**VPS35L (VPS35 endosomal protein sorting factor like), Chlorocebus sabaeus**

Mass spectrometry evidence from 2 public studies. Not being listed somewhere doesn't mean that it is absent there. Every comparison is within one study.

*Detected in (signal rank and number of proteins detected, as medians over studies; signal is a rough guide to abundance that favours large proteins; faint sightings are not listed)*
  Vero E6 cells — no. 3000 of 6100 (1 study)
  Vero E6 cells (Chlorocebus sabaeus with Severe acute respiratory syndrome coronavirus 2) — no. 3100 of 6100 (1 study)
  COS-7 cells — no. 3700 of 7900 (1 study)